**PSMD13 (26S proteasome non-ATPase regulatory subunit 13), Macaca fascicularis**

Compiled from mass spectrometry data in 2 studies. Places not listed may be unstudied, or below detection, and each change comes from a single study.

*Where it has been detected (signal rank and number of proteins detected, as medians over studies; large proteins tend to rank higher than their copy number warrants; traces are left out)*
- cerebral cortex; no. 1300 of 5300 (1 study)
- spinal cord; no. 1400 of 5200 (1 study)

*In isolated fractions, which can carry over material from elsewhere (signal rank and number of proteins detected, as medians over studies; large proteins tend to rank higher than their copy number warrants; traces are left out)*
- cerebral cortex, synaptosomes; no. 1200 of 7900 (1 study)